Polypeptide N-acetylgalactosaminyltransferase 1 (Galnt1), Mus musculus [O08912]

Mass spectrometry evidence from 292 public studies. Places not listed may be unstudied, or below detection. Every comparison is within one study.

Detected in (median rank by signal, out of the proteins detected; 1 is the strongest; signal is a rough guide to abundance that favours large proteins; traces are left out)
- primary neurons — rank 340 of 9200 (1 study)
- γδT17 cells — rank 950 of 6100 (1 study)
- bone marrow inflammatory monocytes — rank 1200 of 6700 (1 study)
- cerebrospinal fluid — rank 670 of 1900 (4 studies, 510 to 710)
- colon epithelium (Mus musculus with Citrobacter rodentium) — rank 1300 of 6300 (1 study)
- jejunum — rank 1400 of 7600 (2 studies, 1000 to 1800)
- fibroblasts — rank 1500 of 7900 (1 study)
- preCFU-E bone marrow progenitors — rank 1200 of 4400 (1 study)
- colon epithelial cells — rank 1400 of 5800 (4 studies, 910 to 1600)
- Th2 cells — rank 1600 of 7200 (2 studies, 1200 to 2100)
- preMegE bone marrow progenitors — rank 1300 of 4200 (1 study)
- pancreas — rank 1700 of 7400 (2 studies, 1500 to 1900)
- peritoneal mast cells — rank 1300 of 4700 (1 study)
- spermatogonia — rank 1700 of 7300 (1 study)
- intestinal epithelial cells — rank 1800 of 7300 (1 study)
- ML-1 cells — rank 1700 of 7000 (1 study)
- C2C12 cells — rank 1700 of 6100 (2 studies, 1100 to 2200)
- lineage-negative bone marrow cells — rank 1400 of 4000 (1 study)
- bEnd.3 cells — rank 1600 of 5300 (2 studies, 1200 to 2000)
- spinal cord neural stem cells — rank 1600 of 5400 (1 study)
- muscle stem cells — rank 1900 of 6900 (1 study)
- pancreatic islets — rank 1900 of 7200 (4 studies, 1500 to 3100)
- pancreatic cancer organoids — rank 1600 of 5100 (1 study)
- spleen B cells — rank 1800 of 5900 (2 studies, 1300 to 2300)
- ovary — rank 2000 of 6900 (2 studies, 1300 to 2600)
- embryo — rank 1800 of 5400 (2 studies, 200 to 3400)
- T cells — rank 2000 of 6800 (2 studies, 1200 to 2800)
- astrocytes — rank 2100 of 6800 (2 studies, 1800 to 2400)
- kidney tubules — rank 2000 of 6100 (2 studies, 1700 to 2200)
- neural stem cells — rank 2100 of 6500 (2 studies, 2000 to 2100)
- spinal cord macrophages — rank 2400 of 8400 (1 study)
- intestine — rank 2000 of 6000 (4 studies, 1100 to 3300)
- tenocytes — rank 2100 of 6200 (1 study)
- sperm — rank 1700 of 4200 (3 studies, 920 to 2500)
- small intestine epithelium — rank 1700 of 4200 (2 studies, 1200 to 2200)
- preosteoclasts — rank 2000 of 5600 (1 study)
- cytotoxic T cells — rank 2300 of 6600 (5 studies, 1500 to 2700)
- spinal cord stem cell cultures — rank 2500 of 7700 (1 study)
- MutuDC cells — rank 2300 of 6400 (1 study)
- somites — rank 2500 of 7500 (1 study)
- anterior presomitic mesoderm — rank 2500 of 7500 (1 study)
- natural killer cells — rank 2000 of 4600 (2 studies, 1500 to 2500)
- B cells — rank 2300 of 6000 (3 studies, 1000 to 4100)
- blood myeloid cells — rank 2300 of 6000 (1 study)
- glomeruli — rank 2900 of 9700 (1 study)
- Hepa 1-6 cells — rank 2300 of 6100 (2 studies, 1900 to 2800)
- activated B cells — rank 2700 of 7800 (2 studies, 2000 to 3400)
- gastric epithelial cells — rank 2000 of 4400 (1 study)
- pericytes — rank 2200 of 5000 (1 study)
- colon — rank 2800 of 8200 (4 studies, 2300 to 4000)
- cortical astrocytes — rank 2500 of 6500 (1 study)
- mesangial cells — rank 1900 of 3500 (1 study)
- forebrain — rank 2700 of 7600 (1 study)
- posterior presomitic mesoderm — rank 2700 of 7400 (1 study)
- bone marrow — rank 2800 of 7600 (2 studies, 2700 to 2900)
- Th17 cells — rank 2500 of 6000 (1 study)
- liver-recruited macrophages — rank 2200 of 4600 (1 study)
- spleen — rank 3000 of 8100 (7 studies, 2600 to 3600)
- pancreatic cancer cells — rank 2800 of 7100 (1 study)
- blood basophils — rank 2000 of 3700 (1 study)
- cardiac outflow tract — rank 2600 of 6200 (1 study)
- blood progenitor cells — rank 3100 of 8300 (1 study)
- large intestine — rank 2900 of 7300 (1 study)
- testis — rank 2900 of 7200 (5 studies, 1100 to 5100)
- embryo head — rank 3000 of 7400 (1 study)
- CD4+ T cells — rank 2900 of 7100 (6 studies, 2200 to 4000)
- primary myoblasts — rank 2500 of 5000 (2 studies, 1600 to 3300)
- NSC-34 cells — rank 2800 of 6300 (1 study)
- ileum — rank 2700 of 6100 (1 study)
- LLC cells — rank 2600 of 5500 (1 study)
- N9 microglia — rank 2800 of 6300 (1 study)
- activated CD4+ T cells — rank 2400 of 4600 (2 studies, 2000 to 2800)
- peritoneal exudate cells — rank 2500 of 4700 (1 study)
- MEF cells — rank 2600 of 5100 (1 study)
- fetal liver HSPCs — rank 2300 of 3800 (1 study)
- NIH-3T3 cells — rank 3000 of 6800 (3 studies, 3000 to 3200)
- small intestine — rank 2900 of 6000 (2 studies, 2500 to 3200)
- embryonic fibroblasts — rank 3000 of 6800 (14 studies, middle half 2600 to 3400)
- Ba/F3 cells — rank 2700 of 5300 (2 studies)
- MIN6 cells — rank 3400 of 8300 (1 study)
- kidney glomerulus — rank 3500 of 8800 (1 study)
- proximal colon — rank 2900 of 5900 (1 study)
- CD8+ T cells — rank 3200 of 6900 (8 studies, middle half 2600 to 3600)
- head — rank 2900 of 5800 (1 study)
- thymus — rank 3400 of 7900 (2 studies, 2900 to 3900)
- macrophages — rank 2800 of 5500 (2 studies, 2800 to 2900)
- cancer-associated fibroblasts — rank 2800 of 5500 (1 study)
- pancreatic epithelial cells — rank 2800 of 5400 (1 study)
- mast cells — rank 3100 of 6600 (1 study)
- peritoneal macrophages — rank 3200 of 6800 (1 study)
- glomerular endothelial cells — rank 2500 of 4000 (1 study)
- podocytes — rank 2900 of 5500 (2 studies, 1900 to 3800)
- AML12 cells — rank 3000 of 5800 (2 studies, 2600 to 3300)
- colon (Mus musculus with Citrobacter rodentium) — rank 2700 of 4700 (1 study)
- splenic red pulp macrophages — rank 3200 of 6400 (1 study)
- intestinal organoids — rank 2900 of 5300 (2 studies, 2800 to 2900)
- thoracic aorta — rank 3500 of 7900 (1 study)
- microglia — rank 3100 of 6300 (7 studies, 1900 to 3600)
- lung tumor — rank 2900 of 5500 (1 study)
- activated splenocytes — rank 2800 of 5000 (1 study)
- KPK cells — rank 2400 of 3700 (1 study)
- skin fibroblasts — rank 2900 of 5400 (1 study)
- IMG microglial cells — rank 3500 of 7700 (2 studies, 3100 to 3900)
- lymph node T cells — rank 3300 of 7000 (1 study)
- epididymal white adipose tissue — rank 2900 of 5300 (2 studies, 2400 to 3400)
- brain endothelial cells — rank 3000 of 5500 (3 studies, 2500 to 3900)
- liver sinusoidal endothelial cells — rank 3300 of 6500 (1 study)
- hepatoma cells — rank 3700 of 8600 (1 study)
- pelvis — rank 3200 of 6100 (1 study)
- cultured microglia — rank 3400 of 7000 (1 study)
- AML cells — rank 3100 of 5600 (1 study)
- marginal zone B cells — rank 2900 of 4900 (1 study)
- distal colon — rank 3200 of 6000 (1 study)
- splenic marginal zone B cells — rank 2900 of 4900 (1 study)
- hematopoietic progenitor cells — rank 3300 of 6600 (1 study)
- naive CD8+ T cells — rank 2800 of 4700 (2 studies, 2700 to 3000)
- kidney — rank 3200 of 5900 (16 studies, middle half 3000 to 3700)
- full-grown oocytes — rank 2700 of 4200 (1 study)
- late 1-cell embryo — rank 3000 of 5200 (2 studies, 2600 to 3500)
- B16 cells — rank 3200 of 5600 (1 study)
- calvaria — rank 2900 of 4600 (1 study)
- Paneth cells (Mus musculus with Salmonella enterica) — rank 2900 of 4600 (1 study)
- stomach — rank 3800 of 7700 (3 studies, 3200 to 4100)
- embryonic stem cells — rank 3400 of 6400 (11 studies, middle half 3200 to 4000)
- femur — rank 3400 of 6200 (1 study)
- bone marrow monocytes — rank 2800 of 4200 (1 study)
- heart — rank 3600 of 6800 (2 studies, 3500 to 3700)
- BMA3.1A7 cells — rank 3200 of 5500 (1 study)
- bone marrow neutrophils — rank 2800 of 4200 (1 study)
- cortical cultures — rank 2800 of 4200 (1 study)
- cortex — rank 3600 of 6700 (1 study)
- Hoxb8 progenitor cells — rank 3000 of 4800 (1 study)
- calvarial osteoblasts — rank 3100 of 4800 (1 study)
- bone marrow-derived macrophages — rank 3500 of 6300 (5 studies, 2500 to 3800)
- forebrain excitatory neurons — rank 3000 of 4700 (1 study)
- paw skin — rank 3700 of 6900 (2 studies, 3600 to 3800)
- late 2-cell embryo — rank 3300 of 5200 (2 studies, 3000 to 3500)
- mini-oocytes — rank 3500 of 6000 (1 study)
- glomerulus — rank 3600 of 6100 (3 studies, 2500 to 5200)
- gonadal white adipocytes — rank 4000 of 7600 (1 study)
- liver — rank 3800 of 6800 (19 studies, middle half 3000 to 4300)
- retina — rank 3900 of 7300 (3 studies, 3800 to 5200)
- Paneth cells — rank 3100 of 4600 (1 study)
- forearm bone — rank 3700 of 6400 (1 study)
- cortical GFP-negative cells — rank 3100 of 4700 (1 study)
- lung — rank 3800 of 6800 (8 studies, middle half 3300 to 4400)
- sciatic nerve — rank 3900 of 7100 (2 studies, 3500 to 4200)
- MII oocytes — rank 3400 of 5200 (2 studies, 3100 to 3600)
- cardiomyocytes — rank 3500 of 5500 (1 study)
- hepatocytes — rank 4000 of 7100 (2 studies, 3900 to 4100)
- lung fibroblasts — rank 4000 of 7100 (1 study)
- dorsal root ganglion — rank 4200 of 7900 (3 studies, 2700 to 4400)
- gastruloids — rank 3600 of 5500 (1 study)
- cortical neurons — rank 4100 of 6900 (3 studies, 2700 to 5000)
- lung adenocarcinoma cells — rank 3600 of 5500 (1 study)
- small cell lung cancer cells — rank 3700 of 5700 (1 study)
- right atrium — rank 3600 of 5500 (1 study)
- Neuro-2a cells — rank 4200 of 7200 (2 studies, 3900 to 4500)
- cerebral cortex — rank 4700 of 8600 (1 study)
- MH22a cells — rank 4000 of 6300 (1 study)
- BV-2 cells — rank 4500 of 8100 (1 study)
- skeletal muscle — rank 4400 of 7500 (2 studies, 4200 to 4500)
- hippocampus — rank 4400 of 7200 (2 studies, 3600 to 5100)
- pluripotent stem cells — rank 4500 of 7000 (1 study)
- B16-F10 cells — rank 4700 of 7400 (1 study)
- visceral adipose tissue — rank 5500 of 8700 (1 study)
- subcutaneous adipose tissue — rank 5700 of 8700 (1 study)
- brain — rank 5800 of 8900 (2 studies, 4900 to 6700)
- mammary xenograft tumor (Homo sapiens with Mus musculus) — rank 5600 of 8100 (1 study)

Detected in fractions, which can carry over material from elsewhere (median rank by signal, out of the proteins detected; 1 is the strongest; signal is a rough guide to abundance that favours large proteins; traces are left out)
- brain endothelial cells, extracellular vesicles — rank 61 of 4900 (1 study)
- placenta, extracellular vesicles — rank 140 of 1200 (1 study)
- small intestinal epithelial cells, membranes — rank 350 of 6400 (1 study)
- intestine, integral membranes — rank 260 of 1900 (1 study)
- M1 myeloid leukemia cells, cell surface — rank 210 of 990 (1 study)
- 8661 pancreatic cancer cells, culture medium — rank 360 of 2600 (1 study)
- spleen, integral membranes — rank 450 of 2200 (1 study)
- pancreatic cancer cells, culture medium — rank 630 of 2800 (1 study)
- C2C12 cells, cytoplasm — rank 1100 of 6900 (1 study)
- C2C12 cells, nucleus — rank 1100 of 5800 (1 study)
- 9091 pancreatic cancer cells, culture medium — rank 740 of 2700 (1 study)
- bone marrow, membranes — rank 1700 of 8500 (1 study)

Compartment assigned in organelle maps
- Golgi apparatus — kidney
- endoplasmic reticulum and golgi apparatus — E14TG2a cells

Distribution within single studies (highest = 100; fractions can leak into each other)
- microglia 100, cultured microglia 30, BV-2 cells 15
- kidney 100, liver 57, brain 29
- fractions of neural stem cells: whole 100, nucleus 97, cytosol 45
- fractions of 4T1 cells: motile vesicles 100, 2800 g pellet 59, blebbisomes 11, large extracellular vesicles 10, down to small extracellular vesicles 8

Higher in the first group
- LPS plus dexamethasone vs LPS alone (24 h) [bone marrow-derived macrophages differentiated in vitro with M-CSF from C57BL/6J mice]: 1.9x (n=4)
- high-fat diet vs normal chow diet [interscapular brown adipose tissue of mice]: 1.4x (n=4)
- Ant2 knockout vs wild type [CD8 T cells from spleen of mice]: quantified only in Ant2 knockout (n=5)
- wild-type C. rodentium-attached cells (6 dpi) vs uninfected [EpCAM+ colonic epithelial cells sorted from distal colon of C57BL/6 mice]: 1.5x (n=3)
- CRM12 C. rodentium-attached cells (6 dpi) vs uninfected [EpCAM+ colonic epithelial cells sorted from distal colon of C57BL/6 mice]: 1.5x (n=3)
- CYLD-deficient vs wild-type, day 3 of reprogramming [mouse embryonic fibroblasts and early iPSC colonies during reprogramming with Yamanaka factors]: 2.2x (n=3)
- CYLD-deficient vs wild-type, day 4 of reprogramming [mouse embryonic fibroblasts and early iPSC colonies during reprogramming with Yamanaka factors]: 1.7x (n=3)
- 2i + LIF medium vs serum + LIF medium [46C mouse embryonic stem cells]: 1.6x (n=2)
- CCl4 vs olive oil control [liver of male C57BL/6 mice]: 1.3x (n=3)
- hepatocyte-specific Atg7 knockout vs control [cytoplasmic fraction of livers from 3-month-old C57BL/6 mice]: 2x
- hepatocyte Atg7 knockout with p62 S351A vs control [cytoplasmic fraction of livers from 3-month-old C57BL/6 mice]: 2.5x
- C26 tumour-bearing cachexia vs PBS control, both vehicle-treated [liver of adult male CD2F1 mice]: 1.7x (n=4)
- bleomycin vs saline, in Vcan heterozygous mice [lung tissue of mice]: 1.8x (n=3)
- IL-4 and IL-33 vs untreated [cultured primary mouse mast cells]: 1.7x (n=4)
- IgE, IL-4 and IL-33 vs untreated [cultured primary mouse mast cells]: 1.9x (n=4)
- day 21 vs day 7 of osteogenic differentiation [matrix vesicles isolated from extracellular matrix of MC3T3-E1 mouse osteoblast cultures]: 3.2x (n=3)
- early pachytene vs zygotene spermatocytes [sorted male germ cells from mouse testis]: 3.2x (n=3)
- hypoxia vs normoxia, wild type [murine T cells]: 1.9x (n=4)

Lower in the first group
- trametinib plus nintedanib (3 days) vs untreated [secreted proteins in concentrated culture supernatant of mouse 9091 pancreatic cancer cells]: 6.4x (n=3)
- trametinib plus nintedanib (7 days) vs untreated [secreted proteins in concentrated culture supernatant of mouse 9091 pancreatic cancer cells]: 8.5x (n=3)
- MYCi361 vs untreated, both activated [primary B cells from mouse lymph nodes]: 3x (n=3)
- anti-IgM + anti-CD40 (40 h) vs naive [B cells purified from lymph nodes of adult C57BL/6 mice]: 1.7x (n=3)
- anti-IgM + anti-CD40 + IL-4 (40 h) vs naive [B cells purified from lymph nodes of adult C57BL/6 mice]: 1.6x (n=3)
- anti-IgM + IL-4 (40 h) vs naive [B cells purified from lymph nodes of adult C57BL/6 mice]: 1.6x (n=3)
- Zbed6 knockout vs wild type [C2C12 mouse myoblast cells]: 1.6x
- FOXK1 overexpression vs empty vector, both activated with CD3/CD28 for 48 h [primary CD4+ T cells from mice transduced with a Foxk1 vector vs primary CD4+ T cells from mice transduced with an empty vector]: 1.5x (n=4)
- day 3 vs day 0 of reprogramming, wild-type [mouse embryonic fibroblasts and early iPSC colonies during reprogramming with Yamanaka factors]: 2.3x (n=3)
- day 3 vs day 0 of reprogramming, CYLD-deficient [mouse embryonic fibroblasts and early iPSC colonies during reprogramming with Yamanaka factors]: 1.7x (n=3)
- untreated culture for 12 h vs 0 h [cultured early preimplantation embryos of mice]: 4.3x (n=2)
- 24 h of epiblast-like cell induction vs untreated [mouse embryonic stem cells (E14TG2a) differentiated towards epiblast-like cells]: 1.8x (n=4)
- 48 h of epiblast-like cell induction vs untreated [mouse embryonic stem cells (E14TG2a) differentiated towards epiblast-like cells]: 5.7x (n=4)
- 72 h of epiblast-like cell induction vs untreated [mouse embryonic stem cells (E14TG2a) differentiated towards epiblast-like cells]: 7x (n=4)
- serum/LIF steady state vs 2iL ground state [mouse E14Tg2a embryonic stem cells]: 1.9x (n=3)
- 2iL to serum/LIF for 1 day vs 2iL [mouse E14Tg2a embryonic stem cells]: 2.2x (n=3)
- 2iL to serum/LIF for 3 days vs 2iL [mouse E14Tg2a embryonic stem cells]: 3x (n=3)
- 2iL to serum/LIF for 7 days vs 2iL [mouse E14Tg2a embryonic stem cells]: 1.7x (n=3)
- unilateral ureteral obstruction vs sham operation [kidney of adult mice]: 1.8x (n=5)
- 30% caloric restriction vs ad libitum feeding, both with vehicle [kidney of adult male C57Bl6 mice]: quantified only in ad libitum (n=5)
- Slc33a1 knockout with empty vector vs Slc33a1 cDNA add-back [Slc33a1 knockout KPK mouse lung cancer cells]: 1.8x (n=3)
- NPLC0393 vs no NPLC0393, both with CCl4 [liver of male C57BL/6 mice]: 1.3x (n=3)
- 450 mOsm/l medium vs 350 mOsm/l control, both at 37 °C [quiescent primary lung fibroblasts from mice, grown to confluence in culture]: 1.4x (n=2)
- Neisseria OMVs (50 µg/mL, 24 h) vs PBS [mouse macrophages in culture]: 1.7x (n=3)
- BB94 vs DMSO [conditioned medium of cultured pancreatic cancer cells derived from KPCP mouse tumors]: 4.8x (n=3)
- 14-week-old vs 4-week-old females [sciatic nerve of C57BL/6J mice]: 1.6x (n=3)
- cold (5 °C) vs thermoneutral (30 °C), 3 weeks [subcutaneous white adipose tissue of male C57BL/6J mice]: 1.7x (n=5)

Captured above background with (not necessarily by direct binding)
- LysoTag (L+) lysosome IP vs control (L-) IP [lysosome immunoprecipitates from liver of adult mice]: 41x (n=3)

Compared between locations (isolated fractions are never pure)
- MoVes vs small EVs [extracellular vesicles from mouse 4T1 breast cancer cells]: 14x higher (n=3)
- MoVes vs large EVs [extracellular vesicles from mouse 4T1 breast cancer cells]: 8.7x higher (n=3)
- brain capillary fraction vs whole brain lysate [Mus musculus]: 3.9x higher (n=4)
- isolated brain endothelial cells vs full brain tissue [Mus musculus]: 13x higher (n=4)
- RFP-positive vs reporter-negative cells [FACS-sorted cells from mouse embryonic stem cell-derived gastruloids]: 1.5x higher (n=3)
- villi vs crypts, both pair-fed [Mus musculus]: 1.8x higher (n=7)
- kidney vs brain [Mus musculus]: 3.4x higher (n=2)
- liver vs brain [Mus musculus]: 2x higher (n=2)
- lung vs liver, ZT7 [Mus musculus nuclear extract]: 3.5x higher (n=3)
- mesangial cells vs endothelial cells [Mus musculus]: 1.6x higher (n=5)
- nucleus vs cytosol [mouse neural stem cells]: 2.1x higher (n=4)
- sorted mast cells vs total peritoneal exudate cells [Mus musculus]: 4.6x higher (n=6)
- exosomes vs parental cell lysate [Mus musculus T-cell blasts]: 12x higher (n=3)
- TIS vs parental cell lysate [Mus musculus T-cell blasts]: 14x higher (n=3)